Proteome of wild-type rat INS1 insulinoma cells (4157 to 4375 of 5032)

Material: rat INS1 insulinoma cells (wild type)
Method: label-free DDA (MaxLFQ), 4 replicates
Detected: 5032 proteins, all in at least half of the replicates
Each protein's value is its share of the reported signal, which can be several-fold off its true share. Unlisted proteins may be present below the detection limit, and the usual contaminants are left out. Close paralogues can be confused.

rank	symbol	accession	amount (ppm)	seen_in
4157	Dctd	Q5M9G0	6.3	4/4
4158	Lsg1	Q5BJT6	6.2	4/4
4159	Iqcb1	D4A6J0	6.2	4/4
4160	Golga7b	F1M362	6.2	4/4
4161	Rai1	A0A0G2K4G0	6.2	3/4
4162	Rbpj	M0R7Q3	6.2	4/4
4163	Dtl	D3ZER4	6.2	4/4
4164	Vps72	B1WC45	6.2	4/4
4165	Med24	Q4V8B3	6.2	4/4
4166	Slc35d3	D4A5L7	6.2	4/4
4167	Max	P52164	6.2	4/4
4168	Arl6ip1	Q7TMZ5	6.1	4/4
4169	Gpr108	Q6P6V6	6.1	4/4
4170	Eif2ak4	D4A7V9	6.1	3/4
4171	Qtrtd1	A0A1W2Q6P4	6.1	4/4
4172	Ubxn2b	P0C627	6.1	3/4
4173	Ndufaf5	B2GV71	6.1	4/4
4174	Chic1	A0A096MIY9	6.1	4/4
4175	Znrd2	D3ZG88	6.1	4/4
4176	Nsrp1	Q4FZU3	6.1	4/4
4177	Scamp2	Q5U2U4	6.1	4/4
4178	Cxxc1	A1A5S2	6.1	4/4
4179	Brcc3	B2RYM5	6.1	4/4
4180	Ilkap	Q9Z1Z6	6.1	4/4
4181	Ank2	F1LM42	6.1	4/4
4182	B4galt5	F1LZL3	6.1	4/4
4183	Eral1	Q5EBA0	6.1	4/4
4184	Dmtn	D4A559	6.1	4/4
4185	Dscc1	D4ACA3	6	4/4
4186	Nt5c	D3ZWR1	6	4/4
4187	Mcf2l	Q63406	6	4/4
4188	Xpr1	A0A0G2JXZ7	6	4/4
4189	Pank4	Q923S8	6	4/4
4190	Washc3	D3ZKX1	6	3/4
4191	Ttgn1	P19814	6	4/4
4192	Ddx28	D4A7Q5	6	4/4
4193	Marchf5	B0BNF6	6	4/4
4194	Pex5l	Q925N3	6	4/4
4195	Rabepk	Q4V8F4	6	4/4
4196	Bcl2l13	D3ZT71	6	4/4
4197	Thtpa	Q8CGV7	6	4/4
4198	Dock6	A0A0G2KAH4	6	4/4
4199	Ogfod3	Q5M843	6	4/4
4200	Vps33a	Q63615	6	4/4
4201	Sgf29	P0C606	5.9	4/4
4202	Rdh13	D3ZFR9	5.9	4/4
4203	Daxx	Q8VIB2	5.9	4/4
4204	A0A0G2K1L8	A0A0G2K1L8	5.9	4/4
4205	Timm22	Q9JKW1	5.9	4/4
4206	Arpc5l	A1L108	5.9	4/4
4207	Sgsm1	D3ZAS2	5.9	4/4
4208	Fbxl16	Q5MJ12	5.9	4/4
4209	A0A0G2K763	A0A0G2K763	5.9	4/4
4210	Dguok	A0A0G2K478	5.9	4/4
4211	Golph3	Q9ERE4	5.9	4/4
4212	Wdfy3	A0A0G2K9M4	5.9	4/4
4213	Zfp706	A0A0G2K1A1	5.8	4/4
4214	Map4k5	D3ZHL6	5.8	4/4
4215	Zc2hc1a	B5DF95	5.8	4/4
4216	Tbpl1	D4A898	5.8	4/4
4217	Ppp1r13b	D4A6A8	5.8	4/4
4218	Eed	B5DF02	5.8	4/4
4219	Neu1	Q99PW3	5.8	4/4
4220	Orc3	Q4R180	5.8	4/4
4221	Pih1d1	Q4V7F5	5.8	4/4
4222	Dph5	Q569A7	5.8	4/4
4223	Itpk1	D3ZQM7	5.8	4/4
4224	Inpp5b	D4A2N2	5.8	4/4
4225	Tma16	A0A0G2JUY9	5.8	4/4
4226	Hmgxb4	D4A2N0	5.7	4/4
4227	Hs1bp3	D4A6D9	5.7	4/4
4228	A0A0G2K745	A0A0G2K745	5.7	4/4
4229	Luzp1	Q9ESV1	5.7	4/4
4230	Zwilch	D3ZG58	5.7	4/4
4231	Mib1	D3ZUV2	5.7	4/4
4232	Mgst3	D4ADS4	5.7	4/4
4233	Gcfc2	D4A3Z4	5.7	4/4
4234	Cox15	D4A414	5.7	4/4
4235	Lyrm4	D3ZYM7	5.7	2/4
4236	Sapcd2	B0BN66	5.7	4/4
4237	Ankrd13d	D3ZUJ7	5.7	4/4
4238	Nme7	Q9QXL7	5.6	4/4
4239	Ppp1r12c	A0A0G2K4R1	5.6	4/4
4240	Idua	D3ZE16	5.6	4/4
4241	Sipa1	E9PSX8	5.6	4/4
4242	Pias4	B5DFF9	5.6	4/4
4243	Gpalpp1	Q4V893	5.6	4/4
4244	Ddx20	F1MAM8	5.6	4/4
4245	Sdad1	Q5XIQ5	5.6	4/4
4246	Tfb1m	Q811P6	5.6	4/4
4247	Rfc1	D3ZFT1	5.6	4/4
4248	Mrp63	B2RZD0	5.6	4/4
4249	Bicd2	Q712J3	5.6	4/4
4250	Snx8	D3ZUJ9	5.6	4/4
4251	Zc3h8	Q6AYB0	5.6	4/4
4252	Chek1	Q91ZN7	5.5	4/4
4253	Sos1	D4A3T0	5.5	4/4
4254	Naa30	D3ZWS6	5.5	4/4
4255	Cdyl	Q6AYK9	5.5	4/4
4256	C17h5orf24	M0R469	5.5	4/4
4257	Epn2	Q9Z1Z3	5.5	4/4
4258	Rabggtb	Q08603	5.5	4/4
4259	Tbc1d20	Q6AXR1	5.5	4/4
4260	Xpot	D3ZZ62	5.5	4/4
4261	Prkab1	P80386	5.5	3/4
4262	Stim2	D4A5X1	5.5	4/4
4263	Zfand1	D3ZQI4	5.5	4/4
4264	Ap1s2	A0A0G2JXX9	5.5	4/4
4265	Magi3	Q9JK71	5.4	4/4
4266	Atg4b	A0A0G2QC33	5.4	4/4
4267	Wdr6	Q5XFW6	5.4	4/4
4268	Hmmr	P97779	5.4	4/4
4269	Nrsn1	G3V892	5.4	4/4
4270	Slc30a7	Q5BJM8	5.4	4/4
4271	Trappc5	B0BNE3	5.4	4/4
4272	Tk1	M0RCX2	5.4	3/4
4273	Cwc25	G3V6I3	5.4	4/4
4274	Sting1	F1M391	5.4	4/4
4275	Zfp180	Q62886	5.4	4/4
4276	Kntc1	D3ZVJ3	5.4	4/4
4277	Paxx	A0A0G2QC22	5.4	4/4
4278	Rgs7	P49803	5.4	4/4
4279	Amz2	Q400C7	5.4	4/4
4280	Rpa3	D4A845	5.3	4/4
4281	A0A0G2KAF1	A0A0G2KAF1	5.3	4/4
4282	Irf2	Q0PXQ8	5.3	4/4
4283	Cog5	A0A0G2K9P5	5.3	4/4
4284	Pik3r4	P0C0R5	5.3	4/4
4285	Sarm1	D3ZUM2	5.3	4/4
4286	Lars2	A0A0G2K9E5	5.3	4/4
4287	Sirt2	Q5RJQ4	5.3	4/4
4288	Myo7b	A0A0G2K3A7	5.3	4/4
4289	Serinc1	Q7TNK0	5.3	4/4
4290	Tfb2m	Q5U2T7	5.3	4/4
4291	Arid2	D3ZJU0	5.3	4/4
4292	Agpat1	Q6MG85	5.3	4/4
4293	Trpc4ap	B2RYF4	5.3	4/4
4294	Raf1	P11345	5.3	4/4
4295	Mblac1	Q6AYD1	5.2	4/4
4296	Ache	P37136	5.2	3/4
4297	Mettl2	D3ZQ63	5.2	4/4
4298	Cenpu	Q4V8G7	5.2	4/4
4299	Plekhg6	D4ABR1	5.2	4/4
4300	Crebbp	Q6JHU9	5.2	4/4
4301	Maip1	Q6AY04	5.2	3/4
4302	Nrf1	A0A0G2KA43	5.2	4/4
4303	Lsm1	D3ZWB1	5.2	4/4
4304	Tll1	D3Z8U5	5.2	4/4
4305	Ccna2	G3V802	5.2	4/4
4306	Sumf1	D4A7I8	5.2	4/4
4307	Creg1	B2GUX7	5.2	4/4
4308	Nudt19	Q6AYD9	5.2	4/4
4309	Gle1	Q4KLN4	5.2	3/4
4310	Galt	P43424	5.2	4/4
4311	Klhl7	Q5XHZ6	5.2	3/4
4312	Gprc5b	D4A3F5	5.2	4/4
4313	A0A0G2QC50	A0A0G2QC50	5.2	4/4
4314	Chd2	A0A096MJY0	5.1	4/4
4315	Dyrk1a	Q63470	5.1	4/4
4316	Tap1	P36370	5.1	4/4
4317	Lgals8	Q62665	5.1	4/4
4318	Gatc	D3ZY68	5.1	3/4
4319	Marcksl1	Q9EPH2	5.1	4/4
4320	Rbm4b	Q64LC9	5.1	4/4
4321	Cdk5rap1	Q9JLH6	5.1	4/4
4322	Trappc14	A0A0G2KAX2	5.1	3/4
4323	Ubqln4	D4A3P1	5.1	3/4
4324	Tcaf2c	M0RBL7	5.1	4/4
4325	C1galt1c1	Q499P3	5	4/4
4326	Nck1	A0A0G2JUA7	5	4/4
4327	Stx16	A0A0G2K528	5	4/4
4328	Golph3l	Q66H74	5	4/4
4329	Adissp	Q4KM45	5	4/4
4330	Drosha	E9PTR3	5	4/4
4331	B3gat3	B2GV35	5	3/4
4332	Wdr7	Q9ERH3	5	4/4
4333	Cep76	A0A0G2K779	5	4/4
4334	Snf8	Q5RK19	5	3/4
4335	Fam204a	D4A037	5	4/4
4336	Tom1l1	F1LM81	5	4/4
4337	Rbfa	D3ZT82	5	4/4
4338	Slc15a4	O09014	4.9	4/4
4339	Dlg3	Q62936	4.9	4/4
4340	Casp2	P55215	4.9	4/4
4341	Dlgap5	B1WC75	4.9	4/4
4342	Mphosph8	G3V8T1	4.9	4/4
4343	Ankzf1	Q66H85	4.9	4/4
4344	Gatb	M0R4L6	4.9	4/4
4345	Rab13	P35286	4.9	4/4
4346	Wdr55	Q6QI75	4.9	4/4
4347	Knop1	D4AE78	4.9	4/4
4348	Xiap	Q9R0I6	4.9	4/4
4349	Dnm1	P21575	4.9	4/4
4350	Taf5	D3ZH66	4.9	4/4
4351	Rnaseh2b	Q5XI96	4.9	4/4
4352	Ranbp10	D3Z7Z5	4.9	4/4
4353	Atn1	P54258	4.9	4/4
4354	Fchsd1	D4AD36	4.9	4/4
4355	Chmp6	D3ZDR2	4.9	4/4
4356	Frmd8	Q5U2R3	4.8	4/4
4357	Pkn3	D3ZC07	4.8	4/4
4358	Cobll1	F1M124	4.8	4/4
4359	Nfatc1	D3ZE20	4.8	4/4
4360	Vipas39	Q5PQN6	4.8	4/4
4361	Cul4a	B2RYJ3	4.8	3/4
4362	Kyat1	Q08415	4.8	4/4
4363	Fndc3b	D4A0W7	4.8	4/4
4364	Mast1	Q810W7	4.8	4/4
4365	Rbm12b	D3ZM54	4.8	4/4
4366	Uri1	D4A234	4.8	4/4
4367	Scmh1	A2RRU0	4.8	4/4
4368	Abhd17b	Q6AY17	4.7	4/4
4369	Parg	Q9QYM2	4.7	4/4
4370	Ncoa7	F1LWN1	4.7	4/4
4371	Rps19bp1	A0A0U1RRW3	4.7	4/4
4372	Tle4	Q07141	4.7	4/4
4373	Acsl3	Q63151	4.7	4/4
4374	Arhgap18	F1LXP8	4.7	4/4
4375	Pex6	P54777	4.7	4/4